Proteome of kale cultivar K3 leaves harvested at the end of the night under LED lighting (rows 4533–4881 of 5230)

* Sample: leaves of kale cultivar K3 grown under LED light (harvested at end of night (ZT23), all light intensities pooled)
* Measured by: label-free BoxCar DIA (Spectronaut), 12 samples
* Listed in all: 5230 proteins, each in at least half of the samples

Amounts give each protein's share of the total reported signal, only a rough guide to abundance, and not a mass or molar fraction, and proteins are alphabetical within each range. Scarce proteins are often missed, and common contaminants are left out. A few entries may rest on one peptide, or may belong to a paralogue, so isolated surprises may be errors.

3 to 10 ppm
* A0A0D2ZQE0 Protein kinase domain-containing protein
* A0A0D2ZRF0 Bromo domain-containing protein
* A0A0D2ZZ40 Abhydrolase_3 domain-containing protein
* A0A0D2ZZ97 Dehydrin
* A0A0D2ZZL9 Pentacotripeptide-repeat region of PRORP domain-containing protein
* A0A0D3A125 Uncharacterized protein
* A0A0D3A1E9 Nuclear pore complex protein NUP58
* A0A0D3A1F4 Tetratricopeptide SHNi-TPR domain-containing protein
* A0A0D3A1T0 MFS domain-containing protein
* A0A0D3A3B9 WD_REPEATS_REGION domain-containing protein
* A0A0D3A3Z4 Protein kinase domain-containing protein
* A0A0D3A4A1 Methyltransferase
* A0A0D3A556 USP domain-containing protein
* A0A0D3A5Y4 PNP_UDP_1 domain-containing protein
* A0A0D3A9V2 AB hydrolase-1 domain-containing protein
* A0A0D3AA25 Phosphoglycerate mutase family protein
* A0A0D3AAA1 Glyco_transf_20 domain-containing protein
* A0A0D3AAA2 Potassium transporter
* A0A0D3ABK9 RNA helicase
* A0A0D3ABT2 NYN domain-containing protein
* A0A0D3AE76 Uncharacterized protein
* A0A0D3AEB9 LRRNT_2 domain-containing protein
* A0A0D3AFQ0 AB hydrolase-1 domain-containing protein
* A0A0D3AJK8 NADH-cytochrome b5 reductase
* A0A0D3AJP9 ADP-ribosyl cyclase/cyclic ADP-ribose hydrolase
* A0A0D3AJR7 Lipase_GDSL domain-containing protein
* A0A0D3AJT6 Peptidase A1 domain-containing protein
* A0A0D3AK62 Peptidase_S9 domain-containing protein
* A0A0D3AKY8 J domain-containing protein
* A0A0D3ALA2 Formin-like protein
* A0A0D3AN10 Alpha-taxilin
* A0A0D3AR39 Eukaryotic translation initiation factor 5B
* A0A0D3ASA7 Importin subunit alpha
* A0A0D3ASB9 DUF538 domain-containing protein
* A0A0D3AUC4 Disease resistance R13L4/SHOC-2-like LRR domain-containing protein
* A0A0D3AWD9 Protein kinase domain-containing protein
* A0A0D3AY80 Ribonuclease
* A0A0D3AYE7 RING-type E3 ubiquitin transferase
* A0A0D3AYJ7 Fe2OG dioxygenase domain-containing protein
* A0A0D3AYX8 Formin-like protein
* A0A0D3AZK3 Uncharacterized protein
* A0A0D3B1U1 EF-hand domain-containing protein
* A0A0D3B1Z6 Dolichyl-diphosphooligosaccharide--protein glycotransferase
* A0A0D3B2F6 Protein transport protein Sec61 subunit beta
* A0A0D3B2V3 ABC transporter B family member 25, mitochondrial
* A0A0D3B301 MHD domain-containing protein
* A0A0D3B3Z8 Branchpoint-bridging protein
* A0A0D3B468 Protein LURP-one-related 7
* A0A0D3B4K0 Cytochrome b5 heme-binding domain-containing protein
* A0A0D3B5A5 Tonoplast intrinsic protein
* A0A0D3B5D6 Pentatricopeptide repeat-containing protein-mitochondrial domain-containing protein
* A0A0D3B5I5 Ribosome biogenesis regulatory protein
* A0A0D3B5W0 Uncharacterized protein
* A0A0D3B8D1 Aamy domain-containing protein
* A0A0D3B9R5 Methyltransferase type 12 domain-containing protein
* A0A0D3B9T3 F-actin-capping protein subunit alpha
* A0A0D3BC19 Ras-related protein Rab7
* A0A0D3BDC5 Uncharacterized protein
* A0A0D3BDT3 DYW_deaminase domain-containing protein
* A0A0D3BEH0 Ribosomal_L6 domain-containing protein
* A0A0D3BEJ1 Pentacotripeptide-repeat region of PRORP domain-containing protein
* A0A0D3BF44 K Homology domain-containing protein
* A0A0D3BF52 NPH3 domain-containing protein
* A0A0D3BFB6 Beta-galactosidase
* A0A0D3BG02 Ribonuclease
* A0A0D3BH76 indole-3-acetaldehyde oxidase
* A0A0D3BIV6 Uncharacterized protein
* A0A0D3BLF5 Cyclin-dependent kinases regulatory subunit
* A0A0D3BMN3 Jacalin-type lectin domain-containing protein
* A0A0D3BMY2 40S ribosomal protein S26
* A0A0D3BPA6 50S ribosomal protein L31
* A0A0D3BQW6 VHS domain-containing protein
* A0A0D3BSB1 Uncharacterized protein
* A0A0D3BSR4 WIT1/2 N-terminal helical bundle domain-containing protein
* A0A0D3BTT8 RNA_pol_L_2 domain-containing protein
* A0A0D3BUI4 ethanolamine kinase
* A0A0D3BX15 DUF1681 domain-containing protein
* A0A0D3BXN0 Amidohydro_3 domain-containing protein
* A0A0D3BY35 Beta-galactosidase
* A0A0D3BZ33 Mitochondrial import inner membrane translocase subunit Tim17/Tim22/Tim23 family protein
* A0A0D3C398 CN hydrolase domain-containing protein
* A0A0D3C3B0 Tr-type G domain-containing protein
* A0A0D3C3G9 Smr domain-containing protein
* A0A0D3C444 Disease resistance R13L4/SHOC-2-like LRR domain-containing protein
* A0A0D3C4M9 S-adenosylmethionine synthase
* A0A0D3C5R6 DNA polymerase delta small subunit
* A0A0D3C7Y5 BHLH domain-containing protein
* A0A0D3C815 Rho_N domain-containing protein
* A0A0D3CAZ1 Ribokinase
* A0A0D3CB53 S5A_REDUCTASE domain-containing protein
* A0A0D3CBI8 ENDO3c domain-containing protein
* A0A0D3CC79 LysM domain-containing protein
* A0A0D3CCE3 Trm112p-like protein
* A0A0D3CCV8 J domain-containing protein
* A0A0D3CDY5 RNase III domain-containing protein
* A0A0D3CF47 5'-phosphoribosylglycinamide transformylase
* A0A0D3CHB4 PUA domain-containing protein
* A0A0D3CID1 Fn3_like domain-containing protein
* A0A0D3CIP3 Phospholipase A-2-activating protein
* A0A0D3CIQ6 Uncharacterized protein
* A0A0D3CJ03 MRP-S28 domain-containing protein
* A0A0D3CJN9 Ribonuclease Z
* A0A0D3CM99 Peptidyl-prolyl cis-trans isomerase
* A0A0D3CNQ4 Pre-mRNA-processing protein 40A
* A0A0D3CRC7 TSK-associating protein 1-like
* A0A0D3CRK0 M20_dimer domain-containing protein
* A0A0D3CRL5 ATP synthase subunit epsilon, mitochondrial
* A0A0D3CRR3 14_3_3 domain-containing protein
* A0A0D3CRS6 53EXOc domain-containing protein
* A0A0D3CSJ8 Cytochrome b5 heme-binding domain-containing protein
* A0A0D3CV96 Peptidase A1 domain-containing protein
* A0A0D3CVU6 Sulfurtransferase
* A0A0D3CY36 Mannosyl-oligosaccharide glucosidase
* A0A0D3D119 HMG box domain-containing protein
* A0A0D3D2M9 Nucleosome assembly protein
* A0A0D3D3F1 ARID domain-containing protein
* A0A0D3D3L4 IF3_N domain-containing protein
* A0A0D3D563 Kri1_C domain-containing protein
* A0A0D3D5X0 DNA-binding protein DDB_G0278111-like
* A0A0D3D8S3 Gnk2-homologous domain-containing protein
* A0A0D3DC85 J domain-containing protein
* A0A0D3DDJ0 t-SNARE coiled-coil homology domain-containing protein
* A0A0D3DHD0 LisH domain-containing protein
* A0A0D3DI06 CNH domain-containing protein
* A0A0D3DIB9 Cytochrome P450
* A0A0D3DJ96 Uncharacterized protein
* A0A0D3DJE9 Uncharacterized protein
* A0A0D3DLK3 Serine decarboxylase
* A0A0D3DN32 Aconitate hydratase
* A0A0D3DP76 Seryl-tRNA synthetase
* A0A0D3DPK8 Purple acid phosphatase
* A0A0D3DQD6 Glycosyltransferase
* A0A0D3DR08 Uncharacterized protein
* A0A0D3DS87 G-patch domain-containing protein
* A0A0D3DSJ8 AB hydrolase-1 domain-containing protein
* A0A0D3DTW9 Chromatin-remodeling ATPase INO80
* A0A0D3DV31 CP12 domain-containing protein
* A0A0D3DWR4 Serine/threonine-protein phosphatase 2A 55 kDa regulatory subunit B
* A0A0D3DXE1 ATP-diphosphatase
* A0A0D3DXU0 Uncharacterized protein
* A0A0D3E0C8 Cytochrome P450
* A0A0D3E0G2 Methyltransferase type 11 domain-containing protein
* A0A0D3E2N7 SCP domain-containing protein
* A0A0D3E311 DUF1640 domain-containing protein
* A0A0D3E326 WD_REPEATS_REGION domain-containing protein
* A0A0D3E3F9 Receptor-like serine/threonine-protein kinase
* A0A0D3E5V2 ELM2 domain-containing protein
* A0A0D3E6J3 Uncharacterized protein
* A0A0D3EA74 Fe2OG dioxygenase domain-containing protein
* A0A0D3EAI1 PP2A regulatory subunit TAP46
* A0A0D3EF28 TIR domain-containing protein
* A0A0D3EHI2 Glycosyltransferase
* A0A0D3EI42 RAB6-interacting golgin
* A0A0D3EI63 Isocitrate dehydrogenase
* MED20 Mediator of RNA polymerase II transcription subunit 20
* PSD2 Phosphatidylserine decarboxylase proenzyme 2

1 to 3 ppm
* A0A0D2ZPR7 NAD(P)-bd_dom domain-containing protein
* A0A0D2ZPU4 SEC7 domain-containing protein
* A0A0D2ZSP7 Serine/threonine-protein phosphatase
* A0A0D2ZV79 Uncharacterized protein
* A0A0D3A1T9 Cyclase family protein
* A0A0D3A201 non-specific serine/threonine protein kinase
* A0A0D3A2L4 DUF642 domain-containing protein
* A0A0D3A414 Uncharacterized protein
* A0A0D3A4L0 TAFII28 domain-containing protein
* A0A0D3A895 Peptidase_S9 domain-containing protein
* A0A0D3A9G1 Probable 6-phosphogluconolactonase
* A0A0D3A9M0 Peptidase A1 domain-containing protein
* A0A0D3AA22 NB-ARC domain-containing protein
* A0A0D3ADK5 UDP-glucose 4,6-dehydratase
* A0A0D3AF18 Glycosyltransferase family 92 protein
* A0A0D3AF28 Peptidase S54 rhomboid domain-containing protein
* A0A0D3AG60 Tyrosyl-tRNA synthetase
* A0A0D3AHY2 Matrin-type domain-containing protein
* A0A0D3AI32 Fe2OG dioxygenase domain-containing protein
* A0A0D3AI47 Disease resistance R13L4/SHOC-2-like LRR domain-containing protein
* A0A0D3AI61 Ribonucloprotein
* A0A0D3AIH2 Peptidase A1 domain-containing protein
* A0A0D3AJF9 Serine/threonine-protein phosphatase 4 regulatory subunit 2
* A0A0D3AJG4 Endoplasmic reticulum transmembrane protein
* A0A0D3AJX1 Rho-GAP domain-containing protein
* A0A0D3AK52 Nuclear pore complex protein NUP1
* A0A0D3AK66 RING-type domain-containing protein
* A0A0D3AKK5 Glyco_trans_2-like domain-containing protein
* A0A0D3APP2 Ribosomal_L18e/L15P domain-containing protein
* A0A0D3AQR6 B box-type domain-containing protein
* A0A0D3AQZ2 Uncharacterized protein
* A0A0D3AU36 Epithiospecifier protein
* A0A0D3AVA9 Zinc finger PHD-type domain-containing protein
* A0A0D3AVP6 Uncharacterized protein
* A0A0D3AZZ4 LETM1 domain-containing protein
* A0A0D3B090 Agmatine deiminase
* A0A0D3B0E0 Pectinesterase
* A0A0D3B0E5 PAP_fibrillin domain-containing protein
* A0A0D3B0F5 3-oxoacyl-[acyl-carrier-protein] reductase
* A0A0D3B0R4 Mechanosensitive ion channel MscS domain-containing protein
* A0A0D3B140 Uncharacterized protein
* A0A0D3B1F5 MFS domain-containing protein
* A0A0D3B1H4 Uncharacterized protein
* A0A0D3B1X1 DUF3700 domain-containing protein
* A0A0D3B211 AAA domain-containing protein
* A0A0D3B281 TPR_REGION domain-containing protein
* A0A0D3B303 Uncharacterized protein
* A0A0D3B3X1 C2H2-type domain-containing protein
* A0A0D3B5T9 Protein kinase domain-containing protein
* A0A0D3B6P0 Methionine aminopeptidase 2
* A0A0D3B766 PH domain-containing protein
* A0A0D3B7L8 Protein DETOXIFICATION
* A0A0D3B829 DEK-C domain-containing protein
* A0A0D3B892 Cytochrome P450
* A0A0D3B8M9 U1 small nuclear ribonucleoprotein C
* A0A0D3BA75 Arogenate dehydratase
* A0A0D3BAQ6 J domain-containing protein
* A0A0D3BBD1 Non-specific serine/threonine protein kinase
* A0A0D3BBE0 DJ-1/PfpI domain-containing protein
* A0A0D3BCB4 Kinesin motor domain-containing protein
* A0A0D3BDI7 Charged multivesicular body protein 2a
* A0A0D3BF13 Ribosomal_L18e/L15P domain-containing protein
* A0A0D3BF94 DNA polymerase
* A0A0D3BG62 Cytochrome b5 heme-binding domain-containing protein
* A0A0D3BGU7 ULP_PROTEASE domain-containing protein
* A0A0D3BHA4 Ubiquitin-like protease family profile domain-containing protein
* A0A0D3BHG1 Uncharacterized protein
* A0A0D3BHG9 Protein kinase domain-containing protein
* A0A0D3BID4 GYF domain-containing protein
* A0A0D3BIR4 t-SNARE coiled-coil homology domain-containing protein
* A0A0D3BLS0 La protein 1
* A0A0D3BML0 Signal peptidase I
* A0A0D3BMM1 Protein kinase domain-containing protein
* A0A0D3BMM2 Thioredoxin domain-containing protein
* A0A0D3BPB9 MATH domain-containing protein
* A0A0D3BPF2 Large ribosomal subunit protein uL1c
* A0A0D3BPN9 Inositol-1,3,4-trisphosphate 5/6-kinase
* A0A0D3BQ65 Methyltransferase
* A0A0D3BQA4 Autophagy-related protein 27
* A0A0D3BSB8 Single-stranded DNA binding protein Ssb-like OB fold domain-containing protein
* A0A0D3BSC0 Uncharacterized protein
* A0A0D3BSU4 Matrin-type domain-containing protein
* A0A0D3BSY7 Methyltransf_11 domain-containing protein
* A0A0D3BUA9 SSD domain-containing protein
* A0A0D3BUS0 THO complex subunit 5B
* A0A0D3BWZ0 Importin N-terminal domain-containing protein
* A0A0D3BYN3 Acyl-coenzyme A oxidase 4, peroxisomal
* A0A0D3BZF1 Tubulin--tyrosine ligase-like protein 12 SET-like domain-containing protein
* A0A0D3BZI0 C2 domain-containing protein
* A0A0D3C0Y1 FAM50A/XAP5 C-terminal domain-containing protein
* A0A0D3C0Z3 NAD-dependent epimerase/dehydratase domain-containing protein
* A0A0D3C215 Protein MEMO1
* A0A0D3C279 Chalcone_isomerase domain-containing protein
* A0A0D3C382 Fe2OG dioxygenase domain-containing protein
* A0A0D3C3S7 Beta-galactosidase
* A0A0D3C4M5 Condensin complex subunit 1 C-terminal domain-containing protein
* A0A0D3C4M6 Tonoplast intrinsic protein
* A0A0D3C4N7 Uncharacterized protein
* A0A0D3C5J5 Ubiquitin carboxyl-terminal hydrolase
* A0A0D3C7D5 Uncharacterized protein
* A0A0D3C8M1 Beta-mannosidase
* A0A0D3C8W3 Multiple inositol polyphosphate phosphatase 1
* A0A0D3C9Z8 EXS domain-containing protein
* A0A0D3CAP5 Ubiquitin receptor RAD23
* A0A0D3CBK6 Chlorophyllase
* A0A0D3CBZ2 DUF547 domain-containing protein
* A0A0D3CC57 NAD(+) kinase
* A0A0D3CCC6 Glycosyltransferase
* A0A0D3CEG1 Alba domain-containing protein
* A0A0D3CEY3 Obg-like ATPase 1
* A0A0D3CF78 AP-4 complex subunit epsilon
* A0A0D3CFY9 AA_TRNA_LIGASE_II_ALA domain-containing protein
* A0A0D3CGF5 14_3_3 domain-containing protein
* A0A0D3CHI0 Protein kinase domain-containing protein
* A0A0D3CHL2 TRAM domain-containing protein
* A0A0D3CI28 AP2/ERF domain-containing protein
* A0A0D3CI55 Cytochrome P450
* A0A0D3CIX1 C2 domain-containing protein
* A0A0D3CJ33 SPARK domain-containing protein
* A0A0D3CLG2 AAA domain-containing protein
* A0A0D3CLM6 t-SNARE coiled-coil homology domain-containing protein
* A0A0D3CPA1 RNA helicase
* A0A0D3CRP6 O-fucosyltransferase family protein
* A0A0D3CS58 Myb-like domain-containing protein
* A0A0D3CST4 Sucrose synthase
* A0A0D3CT06 Uncharacterized protein
* A0A0D3CTQ1 PI31_Prot_N domain-containing protein
* A0A0D3CU21 Ferritin
* A0A0D3CVK6 MPN domain-containing protein
* A0A0D3CVR4 Peptidase A1 domain-containing protein
* A0A0D3CWJ3 BES1_N domain-containing protein
* A0A0D3CXI0 RRM domain-containing protein
* A0A0D3CXP5 Protein argonaute 7
* A0A0D3CXY6 Conserved oligomeric Golgi complex subunit 5
* A0A0D3CYX7 J domain-containing protein
* A0A0D3CZ78 Macro domain-containing protein
* A0A0D3CZY8 PORR domain-containing protein
* A0A0D3D170 Protein kinase domain-containing protein
* A0A0D3D1F6 W2 domain-containing protein
* A0A0D3D3P5 Uncharacterized protein
* A0A0D3D3X7 Peptidylprolyl isomerase
* A0A0D3D5C9 Xyloglucan endotransglucosylase/hydrolase
* A0A0D3D617 Methyltransferase
* A0A0D3D890 DNA polymerase
* A0A0D3D8C0 Ribosomal_TL5_C domain-containing protein
* A0A0D3D8I0 Uncharacterized protein
* A0A0D3D8T6 Glutathione gamma-glutamylcysteinyltransferase
* A0A0D3D941 DNA-directed RNA polymerase subunit beta
* A0A0D3D9S0 Lil3 protein
* A0A0D3DBB2 Vesicle tethering protein Uso1/P115-like head domain-containing protein
* A0A0D3DBB8 RPW8 domain-containing protein
* A0A0D3DC00 MalT-like TPR region domain-containing protein
* A0A0D3DDH2 COBRA-like protein
* A0A0D3DDW9 Thioredoxin
* A0A0D3DE84 Pyruvate, phosphate dikinase
* A0A0D3DGL2 Aminotran_1_2 domain-containing protein
* A0A0D3DGS0 AAA domain-containing protein
* A0A0D3DGW6 Fiber protein Fb15
* A0A0D3DGY4 NADPH--cytochrome P450 reductase
* A0A0D3DM50 CG-1 domain-containing protein
* A0A0D3DP73 Glucan endo-1,3-beta-D-glucosidase
* A0A0D3DQL1 AMP-binding domain-containing protein
* A0A0D3DQY0 Phospho-2-dehydro-3-deoxyheptonate aldolase
* A0A0D3DRI8 60S ribosomal protein L13
* A0A0D3DSA5 DHO_dh domain-containing protein
* A0A0D3DTV5 GlcNAc-1-P transferase
* A0A0D3DUE7 Uncharacterized protein
* A0A0D3DUK6 Plasma membrane ATPase
* A0A0D3DVN5 F-box domain-containing protein
* A0A0D3DW30 C2 domain-containing protein
* A0A0D3DXK9 Protein SDA1
* A0A0D3DXY2 RRM domain-containing protein
* A0A0D3DY78 Calcium-transporting ATPase
* A0A0D3DZI2 Uncharacterized protein
* A0A0D3E1F4 WD_REPEATS_REGION domain-containing protein
* A0A0D3E1G8 Peptidase S9 prolyl oligopeptidase catalytic domain-containing protein
* A0A0D3E245 Hyccin
* A0A0D3E3B5 Inorganic diphosphatase
* A0A0D3E3S1 Aspartate aminotransferase
* A0A0D3E5Y0 Hydrolase_4 domain-containing protein
* A0A0D3E7N1 SKP1-like protein
* A0A0D3E849 Mediator of RNA polymerase II transcription subunit 16
* A0A0D3E9D6 MINDY_DUB domain-containing protein
* A0A0D3E9M1 Thiol-disulfide oxidoreductase DCC
* A0A0D3EA25 Uncharacterized protein
* A0A0D3EB74 F-box domain-containing protein
* A0A0D3ECV6 Exocyst subunit Exo70 family protein
* A0A0D3EF31 RRM domain-containing protein
* A0A0D3EHQ9 Histone-lysine N-methyltransferase, H3 lysine-9 specific SUVH1
* A0A0D3EHV3 ACT domain-containing protein
* A0A0D3EHV6 RRM domain-containing protein
* A0A0D3EID1 RNB domain-containing protein
* LIP1 Lipoyl synthase, mitochondrial